# Homo sapiens ARHGAP23 (Rho GTPase-activating protein 23)

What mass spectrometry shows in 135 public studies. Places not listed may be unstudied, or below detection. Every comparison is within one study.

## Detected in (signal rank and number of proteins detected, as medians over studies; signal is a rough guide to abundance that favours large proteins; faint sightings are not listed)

  high-grade glioma: #1300 of 4600 (1 study)
  CA1 region of hippocampus: #1400 of 5300 (1 study)
  hippocampal graft (Homo sapiens with Mus musculus): #1900 of 7600 (1 study)
  cortical organoids: #1700 of 6100 (1 study)
  perirhinal cortex: #1900 of 4900 (1 study)
  middle temporal gyrus: #1600 of 3200 (1 study)
  HaCaT cells (Homo sapiens with Human alphaherpesvirus 1): #2300 of 6600 (1 study)
  motor cortex: #1600 of 3000 (1 study)
  entorhinal cortex: #2100 of 4800 (1 study)
  CHP-212 cells: #1300 of 1900 (1 study)
  prefrontal cortex: #2800 of 8500 (1 study)
  white matter: #2600 of 6900 (1 study)
  Merkel cell carcinoma xenograft tumor (Homo sapiens with Mus musculus): #3200 of 11000 (1 study)
  glioma stem cells: #3000 of 8500 (2 studies, 2200 to 3700)
  sensorimotor cortex: #1800 of 3200 (1 study)
  substantia nigra: #2400 of 5200 (1 study)
  iPSC-derived cortical neurons: #2400 of 4600 (1 study)
  temporal cortex: #2500 of 4800 (2 studies, 2300 to 2700)
  HMC3 cells: #3300 of 8200 (1 study)
  HT-29 cells: #3500 of 9100 (3 studies, 1400 to 4900)
  iPSC-derived retinal pigment epithelium: #3300 of 7600 (1 study)
  cerebellum: #2500 of 3900 (1 study)
  HaCaT cells: #3500 of 7500 (4 studies, 2300 to 4700)
  HFFF-TERT fibroblasts (Homo sapiens with human cytomegalovirus): #3500 of 7300 (1 study)
  nasal epithelium ALI culture (Homo sapiens with Severe acute respiratory syndrome coronavirus 2): #2700 of 4300 (1 study)
  hippocampus: #2700 of 4200 (3 studies, 1800 to 2700)
  cerebral cortex: #3100 of 5600 (3 studies, 2400 to 3700)
  induced pluripotent stem cells: #3500 of 7100 (3 studies, 3000 to 5500)
  D283 Med cells: #4100 of 9600 (1 study)
  parietal cortex: #2600 of 3700 (1 study)
  BT-549 cells: #3700 of 7500 (1 study)
  pancreatic cancer cells: #3500 of 6300 (1 study)
  HFFF-TERT fibroblasts (Homo sapiens with Human betaherpesvirus 5): #3600 of 7000 (2 studies, 2800 to 4500)
  valve interstitial cells: #3800 of 7600 (1 study)
  SW1990 cells: #3700 of 7000 (1 study)
  A673 cells: #3500 of 6300 (1 study)
  nasal epithelium ALI culture: #3000 of 4300 (1 study)
  mesangial cells: #3800 of 6800 (1 study)
  HPAC cells: #3700 of 6100 (1 study)
  MAST109 cells: #4400 of 8700 (1 study)
  medulloblastoma: #4300 of 8200 (1 study)
  brain: #3400 of 5100 (3 studies, 1600 to 3600)
  medulloblastoma tumor: #4400 of 8300 (1 study)
  mesenchymal stem cells: #4100 of 7200 (2 studies, 3000 to 5200)
  fibroblasts (Homo sapiens with Murine respirovirus): #4200 of 7300 (1 study)
  fibroblasts: #4200 of 7300 (1 study)
  MRC-5 cells: #3900 of 5900 (1 study)
  Calu-3 cells: #4400 of 7400 (1 study)
  KCNR cells: #4800 of 8700 (1 study)
  MRC-5 cells (Homo sapiens with Simian adenovirus Y25 with Severe acute respiratory syndrome coronavirus 2): #4000 of 5900 (1 study)
  A549 cells (Homo sapiens with Simian adenovirus Y25 with Severe acute respiratory syndrome coronavirus 2): #4200 of 6400 (1 study)
  RKO cells: #4400 of 7000 (1 study)
  SW480 cells: #4900 of 8800 (2 studies, 4400 to 5500)
  endothelial colony forming cells: #4800 of 8300 (1 study)
  Calu-3 cells (Homo sapiens with Severe acute respiratory syndrome coronavirus 2): #4600 of 7400 (1 study)
  synovial fibroblasts: #4100 of 6000 (1 study)
  cardiac organoids: #4400 of 6600 (1 study)
  Mast97 cells: #5100 of 8700 (1 study)
  LM2 cells: #4700 of 7400 (1 study)
  HFFF2 cells: #4500 of 6700 (1 study)
  liver sinusoidal endothelial cells: #4600 of 6800 (1 study)
  kidney tubular epithelial cells: #5400 of 9200 (1 study)
  1BR3-hTERT cells: #4900 of 7400 (1 study)
  EA.hy926 cells: #5100 of 7900 (2 studies, 4500 to 5700)
  MDA-MB-231 cells: #5100 of 7900 (4 studies, 3200 to 6100)
  iPSC-derived neural cells: #5400 of 8300 (1 study)
  ARPE-19 cells: #5400 of 8300 (1 study)
  1321N1 cells: #6300 of 11000 (1 study)
  kidney endothelial cells: #5700 of 8500 (1 study)
  NB1 cells: #5600 of 8300 (2 studies, 4500 to 6700)
  cardiac endothelial cells: #5700 of 8400 (1 study)
  SH-SY5Y cells: #6000 of 9000 (2 studies, 5900 to 6200)
  HCT116 cells: #6000 of 9000 (1 study)
  lung endothelial cells: #5900 of 8500 (1 study)
  iPSC-derived dopaminergic neurons: #6100 of 8800 (1 study)
  embryoid bodies: #6700 of 9500 (1 study)
  iPSC-derived cardiomyocytes: #7500 of 11000 (1 study)

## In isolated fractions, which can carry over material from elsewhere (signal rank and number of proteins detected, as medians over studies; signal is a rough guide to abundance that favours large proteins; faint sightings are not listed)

  angular gyrus, sarkosyl-insoluble fraction: #940 of 7500 (1 study)
  neuroblastoma xenograft, plasma membrane: #830 of 4000 (1 study)
  brain white matter, myelin: #1000 of 4600 (1 study)
  spinal cord, synaptoneurosomes: #1300 of 5500 (1 study)
  cerebral cortex, synaptoneurosomes: #1600 of 5400 (1 study)

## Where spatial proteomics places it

  nucleus: U2OS cells

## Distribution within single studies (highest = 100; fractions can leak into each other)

  pleura cancer cell lines 100, bone cancer cell lines 12, thyroid cancer cells 10, pancreas cancer cell lines 10, down to large intestine cancer cell lines 4
  HCC1937 cells 100, BT-549 cells 48, HCC1187 cells 48, HCC1569 cells 27, down to SK-BR-3 cells 18
  CAL-51 cells 100, MDA-MB-157 cells 37, HCC1143 cells 35, HCC38 cells 34, down to MCF7 cells 17
  MDA-MB-231 cells 100, HCC1937 cells 96, BT-549 cells 63, MDA-MB-468 cells 59, down to HCC2157 cells 35
  HT-29 cells 100, induced pluripotent stem cells 40, RKO cells 21
  KARPAS-45 cells 100, HPB-ALL cells 99, PEER cells 99, REH cells 87, down to COG-LL-356h cells 33
  fractions of MDA-MB-231 cells: motile vesicles 100, blebbisomes 60, large extracellular vesicles 45, small extracellular vesicles 30

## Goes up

  human A673 Ewing sarcoma cells; 3D culture vs 2D adherent culture, control shGFP cells: 1.6× (n=3)
  human Calu-3 lung adenocarcinoma cells; alpha variant SARS-CoV-2 (7 days) vs not infected: 1.4× (n=3)
  10-week cortical organoids differentiated from human induced pluripotent stem cells vs human induced pluripotent stem cells (UCLiOO017-A-1 line); cortical organoids (IDMA medium) vs undifferentiated iPSCs: 3.1× (n=3)
  10-week cortical organoids differentiated from human induced pluripotent stem cells vs human induced pluripotent stem cells (UCLiOO017-A-1 line); cortical organoids (BrainPhys medium) vs undifferentiated iPSCs: 2.1× (n=3)
  cultured human cells (FamB set); Torin plus ATR inhibitor vs Torin alone: 1.4× (n=4)
  FACS-sorted erythroid cells from in vitro differentiation of human CD34+ hematopoietic stem and progenitor cells; polychromatophilic stage vs late basophilic stage: 1.6× (n=4)
  human HCC827 lung adenocarcinoma cells; gefitinib-resistant HCC827/GR vs parental HCC827: quantified only in GR resistant (n=3)
  human HEK cells with inducible His-tagged SPG7; doxycycline-induced SPG7 E409Q vs uninduced (DMSO): 1.6× (n=5)
  proliferative early-passage human IMR90 lung fibroblasts; DMAG-17 (3 days) vs untreated: 1.8× (n=3)
  human hiPSC-derived Ngn2-induced neurons vs human hiPSCs; Ngn2-induced neurons (18 days) vs hiPSCs: 7.5× (n=2)
  human iPSC-derived cells carrying doxycycline-inducible NGN2, cultured feeder-free; day 7 of neuronal induction vs undifferentiated iPSCs: 10× (n=3)
  human iPSC-derived cells carrying doxycycline-inducible NGN2, cultured feeder-free; day 14 of neuronal induction vs undifferentiated iPSCs: 9.4× (n=3)
  human iPSC-derived cardiomyocytes; day 60 vs day 5 of maturation, wild type: quantified only in WT day 60 flat (n=3)
  human induced pluripotent stem cells differentiated into keratinocytes in culture; day 17 of differentiation vs day 0: 2.1× (n=5)
  human KOLF2.1J iPSCs differentiated into neurons in culture; day 14 of neuronal differentiation vs undifferentiated iPSCs: 1.7× (n=5)
  human KOLF2.1J iPSCs differentiated into neurons in culture; day 21 of neuronal differentiation vs undifferentiated iPSCs: 1.9× (n=5)
  human KOLF2.1J iPSCs differentiated into neurons in culture; day 28 of neuronal differentiation vs undifferentiated iPSCs: 2.9× (n=5)
  human Ff-I01 iPSCs differentiated into hepatocyte-like cells in 2D culture; day 7 of differentiation vs day 0 iPSCs: 1.7× (n=3)
  human Ff-I01 iPSCs differentiated into hepatocyte-like cells in 2D culture; day 9 of differentiation vs day 0 iPSCs: 2× (n=3)
  human Ff-I01 iPSCs differentiated into hepatocyte-like cells in 2D culture; day 11 of differentiation vs day 0 iPSCs: 1.8× (n=3)
  human Ff-I01 iPSCs differentiated into hepatocyte-like cells in 2D culture; day 17 of differentiation vs day 0 iPSCs: 3.7× (n=2)
  immortalized human KM155C25 skeletal muscle satellite cells; differentiation day 4 (96 h) vs proliferating myoblasts (day -1): 1.4× (n=3)
  human LUHMES cells differentiated towards neurons in culture; day 15 of differentiation vs day 0, wild type: quantified only in WT day 15 (n=3)
  human MDA-MB-231 breast cancer cells; palbociclib (7 days) vs DMSO, in serum-containing medium: 1.4× (n=2)
  human MDA-MB-231 breast cancer cells; palbociclib (7 days) vs DMSO, serum-free medium for the last 24 h: 1.4× (n=3)
  primary human myotubes differentiated in culture from skeletal muscle myoblasts in serum-free medium; IGF1 supplementation vs none, day 5 of differentiation: 2.4× (n=4)
  human induced pluripotent stem cell-derived retinal pigment epithelium monolayers; 48 h after enzymatic dissociation vs undissociated monolayer: 1.4× (n=3)
  intact dorsal forebrain-enriched telencephalic organoids grown from human H9 embryonic stem cells; day 60 vs day 40: 1.4× (n=3)
  intact dorsal forebrain-enriched telencephalic organoids grown from human H9 embryonic stem cells; day 90 vs day 60: 1.5× (n=3)
  human WI-38 fibroblast cells; aging vs control: 1.4×

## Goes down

  cultured human cells (FamB set); Torin vs DMSO: 1.5× (n=4)
  embryoid bodies differentiated from human hi12 iPSCs vs human hi12 induced pluripotent stem cells; embryoid bodies vs iPSCs: 2.3× (n=3)
  embryoid bodies differentiated from human HS980 embryonic stem cells vs human HS980 embryonic stem cells; embryoid body differentiation vs undifferentiated stem cells: 1.4× (n=3)
  patient-derived GNS166 glioma stem cells cultured as adherent neural stem cell cultures; 5 µM FRB44 vs untreated: 1.6× (n=4)
  patient-derived GNS166 glioma stem cells cultured as adherent neural stem cell cultures; 5 µM FRB56 vs untreated: 1.7× (n=4)
  human HFFF-TERT fibroblasts; vaccinia virus 18 h vs 18 h mock: 1.5× (n=3)
  human HMC3 microglial cells; Torin2 (24 h) vs DMSO: 1.5× (n=3)
  H9 human embryonic stem cells differentiating into induced neurons by NGN2 induction; day 1 vs day 0 of neuronal differentiation: 2.6× (n=2)
  H9 human embryonic stem cells differentiating into induced neurons by NGN2 induction; day 2 vs day 0 of neuronal differentiation: 4.9× (n=2)
  H9 human embryonic stem cells differentiating into induced neurons by NGN2 induction; day 4 vs day 0 of neuronal differentiation: 7.7× (n=2)
  H9 human embryonic stem cells differentiating into induced neurons by NGN2 induction; day 6 vs day 0 of neuronal differentiation: 7.7× (n=2); this study has 3 more such comparisons
  human induced pluripotent stem cells 201B7 vs human dermal fibroblasts HDF1388 in culture; iPSC 201B7 vs parental dermal fibroblasts: 3× (n=3)
  human induced pluripotent stem cells differentiated into keratinocytes in culture; passage 0 vs day 17 of differentiation: 1.5× (n=5)
  human KOLF2.1J iPSCs differentiated into neurons in culture; day 7 of neuronal differentiation vs undifferentiated iPSCs: 1.9× (n=5)
  human iPSC-derived (KOLF2.1J) neurons differentiated for 21 days; H1N1 (MOI 5, 5 days) vs mock infection: 1.7× (n=3)
  human NB1 neuroblastoma cells; ALKAL2 with lorlatinib vs ALKAL2 alone, 24 h: 1.5× (n=2)
  human PaTu-8902 pancreatic cancer cells; 500 nM brequinar (24 h) vs DMSO: 1.3× (n=3)
  human PaTu-8902 pancreatic cancer cells; 500 nM brequinar (7 days) vs DMSO: 1.4× (n=3)
  human PaTu-8902 pancreatic cancer cells; 5 uM brequinar (7 days) vs DMSO: 1.5× (n=3)
  human PaTu-8988T pancreatic cancer cells; 5 uM brequinar (24 h) vs DMSO: 1.4× (n=3)
  in vitro differentiated human SGBS adipocytes; 10 µM TCBPS vs DMSO (8 days): 1.6× (n=4)
  human SH-SY5Y neuroblastoma cells; differentiation for 10 days vs undifferentiated, wild type: 1.5× (n=3)
  human naive pluripotent stem cells differentiated in 2D culture toward trophectoderm; 2% DMSO vs N2B27 medium without DMSO: 3.6×
  human UM-Chor1 chordoma cells expressing Cas9; TBXT-inhibiting DARPin D4 vs control DARPin E3_5, both with non-targeting sgRNA: 1.8× (n=3)
  human UM-Chor1 chordoma cells expressing Cas9; TBXT-inhibiting DARPin D4 vs control DARPin E3_5, both with IGFBP3 knockout: 1.8× (n=3)

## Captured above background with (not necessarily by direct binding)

  streptavidin pull-downs of biotinylated proteins from human cells with doxycycline-inducible TurboID fusions; RAF1 K375M-TurboID vs GFP-TurboID, both in full medium: quantified only in K375M full medium (n=3)
  streptavidin pull-downs of biotinylated proteins from human cells with doxycycline-inducible TurboID fusions; RAF1 catalytic domain-TurboID vs GFP-TurboID, both amino acid starved for 30 min: quantified only in CAT AA starved (n=3)
  streptavidin pull-downs of biotinylated proteins from human T-REx Flp-In HEK293 cells expressing Flag-miniTurbo; miniTurbo-NEDD4-1 proximity labeling vs miniTurbo alone: quantified only in NEDD4-1 bait (n=2)
  GFP-Trap pull-downs from human hTERT-RPE1 cells stably expressing GFP-WDFY2 vs GFP-Trap pull-downs from human hTERT-RPE1 cells stably expressing GFP; GFP-WDFY2 pull-down vs GFP alone: quantified only in GFP-WDFY2 (n=3)
  anti-GFP pull-downs from lentivirally transduced human umbilical vein endothelial cells (HUVECs); wild-type VE-cadherin-GFP pull-down vs GFP alone: quantified only in WT VE-cadherin (n=3)
  anti-GFP pull-downs from human MDA-MB-231 breast cancer cells stably expressing GFP or GFP-PRICKLE1; GFP-PRICKLE1 pull-down vs GFP alone: quantified only in GFP-PRICKLE1 (n=2)
  streptavidin pull-downs of biotinylated proteins from human RKO cells expressing TurboID-TRIM52 vs streptavidin pull-downs of biotinylated proteins from human RKO cells expressing TurboID-EGFP; TurboID-TRIM52 pull-down vs TurboID-EGFP pull-down, both untreated: 2.3× (n=3)
  anti-FLAG pull-downs from human SW620 colon cancer cells; Flag-Tet2CD pull-down vs empty vector pull-down: quantified only in SW620 Tet2CD (n=3, technical repeats)

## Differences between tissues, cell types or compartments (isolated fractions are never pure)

  Homo sapiens; HT-29 cells vs iPSCs: 2.5× higher (n=3)
  extracellular vesicles from human MDA-MB-231 breast cancer cells; MoVes vs small EVs: 3.5× higher (n=3)
  Homo sapiens; RKO cells vs iPSCs: 1.9× lower (n=3)

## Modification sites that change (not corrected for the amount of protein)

  S1230 phosphorylation (Q9P227): human HaCaT cells; 10% serum (10 min) vs untreated: 11× higher (n=4)
  S1393 phosphorylation (Q9P227): human HCT116 cells; Salmonella infection (30 min) vs uninfected: 1.6× lower (n=3)
  S1393 phosphorylation (Q9P227): human pluripotent stem cells differentiating into cerebral organoids; 8 days vs 0 min of differentiation: 1.8× higher (n=4)
  S1393 phosphorylation (Q9P227): human SW837 colorectal cancer cells; MRTX1257 (24 h) vs DMSO: 1.4× higher (n=4)
  S1393 phosphorylation (Q9P227): human SW837 colorectal cancer cells; MRTX1257 (72 h) vs DMSO: 1.3× higher (n=4)
  S1412 phosphorylation (Q9P227): human HaCaT cells; 10% serum (10 min) vs untreated: 3.9× higher (n=4)
  S221 phosphorylation (Q9P227): human cardiac myocytes (HCM) in culture; 10% serum (10 min) vs untreated: 27× higher (n=4)
  S221 phosphorylation (Q9P227): human ML-1 cells; 10% serum (10 min) vs untreated: 30× higher (n=4)
  S226 phosphorylation (Q9P227): human HaCaT cells; 10% serum (10 min) vs untreated: 1.8× lower (n=4)
  S351 phosphorylation (Q9P227): human cardiac myocytes (HCM) in culture; 10% serum (10 min) vs untreated: 4.7× lower (n=4)
  S351 phosphorylation (Q9P227): human MIA PaCa-2 cells; 10% serum (10 min) vs untreated: 26× higher (n=4)
  S351 phosphorylation (Q9P227): human ML-1 cells; 10% serum (10 min) vs untreated: 4.1× lower (n=4)
  S361 phosphorylation (Q9P227): human RPE-1 retinal pigment epithelial cells; DYRK1A(WT)-SFB overexpression vs parental: 1.7× lower (n=4)
  S361 phosphorylation (Q9P227): human RPE-1 retinal pigment epithelial cells; kinase-dead DYRK1A(K188R)-SFB vs wild-type DYRK1A-SFB overexpression: 2.1× higher (n=4)
  S361 phosphorylation (Q9P227): differentiated human SGBS adipocytes at day 12; 2 µM rosiglitazone vs solvent control: 1.6× lower (n=4)
  S361 phosphorylation (Q9P227): differentiated human SGBS adipocytes at day 12 vs human SGBS preadipocytes; differentiated adipocytes (solvent) vs preadipocytes: 2.8× higher (n=4)
  S361 and/or S372 phosphorylation (Q9P227): orthotopic xenograft tumours of human HPAF-II pancreatic cancer cells in NSG mice; ETC-159 (56 h) vs vehicle: 2.5× higher (n=5)
  S372 phosphorylation (Q9P227): human ML-1 cells; 10% serum (10 min) vs untreated: 1.5× lower (n=4)
  S372 phosphorylation (Q9P227): human SW837 colorectal cancer cells; MRTX1257 (72 h) vs DMSO: 1.4× higher (n=4)
  S423 phosphorylation (Q9P227): human 59M ovarian cancer cells; CT45 siRNA vs control siRNA, untreated: 2× lower (n=4)
  S423 phosphorylation (Q9P227): human cardiac myocytes (HCM) in culture; 10% serum (10 min) vs untreated: 1.5× lower (n=4)
  S423 phosphorylation (Q9P227): human DLD-1 cells; 10% serum (10 min) vs untreated: 2.3× lower (n=4)
  S423 phosphorylation (Q9P227): human NCI-H358 lung cancer cells; MRTX1257 (24 h) vs DMSO: 1.5× higher (n=4)
  S423 phosphorylation (Q9P227): human HaCaT cells; 10% serum (10 min) vs untreated: 1.9× lower (n=4)
  S423 phosphorylation (Q9P227): human HCT116 cells; Salmonella infection (30 min) vs uninfected: 2.5× lower (n=3)
  S423 phosphorylation (Q9P227): human HCT116 cells; Salmonella infection for 2 h vs 30 min: 2.6× higher (n=3)
  S423 phosphorylation (Q9P227): human RPE1 epithelial cells; DYRK1B-SFB overexpression (doxycycline, 36 h) vs DYRK1B control line: 1.5× higher (n=2)
  S423 phosphorylation (Q9P227): human RPE-1 retinal pigment epithelial cells; kinase-dead DYRK1A(K188R)-SFB vs wild-type DYRK1A-SFB overexpression: 1.5× lower (n=4)
  S423 phosphorylation (Q9P227): human SH-SY5Y neuroblastoma cells, serum-starved for 4 h; 1Ins analog (10 nM, 15 min) vs unstimulated: 1.6× lower (n=6)
  S423 phosphorylation (Q9P227): human pluripotent stem cells differentiating into cerebral organoids; 4 days vs 0 min of differentiation: 1.8× lower (n=4)
  S423 phosphorylation (Q9P227): human U251 glioblastoma cells; 10 µM ALGERNON (72 h) vs untreated: 2.3× lower (n=4)
  S437 phosphorylation (Q9P227): human RPE-1 retinal pigment epithelial cells; kinase-dead DYRK1A(K188R)-SFB vs wild-type DYRK1A-SFB overexpression: 2.2× higher (n=4)
  S517 phosphorylation (Q9P227): human cardiac myocytes (HCM) in culture; 10% serum (10 min) vs untreated: 2.1× lower (n=4)
  S517 phosphorylation (Q9P227): human HaCaT cells; 10% serum (10 min) vs untreated: 2.2× lower (n=4)
  S554 phosphorylation (Q9P227): human DLD-1 cells; 10% serum (10 min) vs untreated: 1.6× higher (n=4)
  S554 phosphorylation (Q9P227): human OVCAR-8 ovarian cancer cells; brigatinib (2.5 µM, 1 h) vs untreated: 1.5× lower (n=3)
  S554 phosphorylation (Q9P227): human OVCAR-8 ovarian cancer cells; brigatinib (2.5 µM, 24 h) vs untreated: 1.4× lower (n=3)
  S598 phosphorylation (Q9P227): human OVCAR5 ovarian cancer cells; cisplatin for 24 h vs untreated, V5-CT45 cells: 2.7× lower (n=4)
  S598 phosphorylation (Q9P227): human SW-480 colorectal adenocarcinoma cells; LB-100 (4 µM, 12 h) vs untreated: 2.4× higher (n=4)
  S610 phosphorylation (Q9P227): human HaCaT cells; 10% serum (10 min) vs untreated: 1.6× higher (n=4)
  S611 phosphorylation (Q9P227): human HaCaT cells; 10% serum (10 min) vs untreated: 1.6× higher (n=4)
  S623 phosphorylation (Q9P227): human cardiac myocytes (HCM) in culture; 10% serum (10 min) vs untreated: 1.6× lower (n=4)
  S623 phosphorylation (Q9P227): human NCI-H358 lung cancer cells; MRTX1257 (24 h) vs DMSO: 1.7× higher (n=4)
  S623 phosphorylation (Q9P227): human HCT116 cells; Salmonella infection for 2 h vs 30 min: 1.5× higher (n=3)
  S623 phosphorylation (Q9P227): human foreskin fibroblast HFF-1 cells; monkeypox virus infection (24 h) vs mock: 1.6× lower (n=5)
  S623 phosphorylation (Q9P227): differentiated human SGBS adipocytes at day 12; 2 µM rosiglitazone vs solvent control: 2.7× lower (n=4)
  S623 phosphorylation (Q9P227): differentiated human SGBS adipocytes at day 12 vs human SGBS preadipocytes; differentiated adipocytes (solvent) vs preadipocytes: 2.6× higher (n=4)
  S623 phosphorylation (Q9P227): human U251 glioblastoma cells; 10 µM ALGERNON (72 h) vs untreated: 2× lower (n=4)
  S677 phosphorylation (Q9P227): human 5637 bladder cancer cells; hypoxia and glucose deprivation vs normoxia and glucose-replete: 2× higher (n=3)
  S677 phosphorylation (Q9P227): human HCT116 cells; Salmonella infection (2 h) vs uninfected: 1.5× higher (n=3)
  S677 phosphorylation (Q9P227): differentiated human SGBS adipocytes at day 12; 2 µM rosiglitazone vs solvent control: 5.1× lower (n=4)
  S677 phosphorylation (Q9P227): differentiated human SGBS adipocytes at day 12 vs human SGBS preadipocytes; differentiated adipocytes (solvent) vs preadipocytes: 11× higher (n=4)
  S677 and/or T678 and/or S679 phosphorylation (Q9P227): orthotopic xenograft tumours of human HPAF-II pancreatic cancer cells in NSG mice; ETC-159 (56 h) vs vehicle: 1.6× higher (n=5)
  Y1250 phosphorylation (Q9P227): human cardiac myocytes (HCM) in culture; 10% serum (10 min) vs untreated: 8.3× lower (n=4)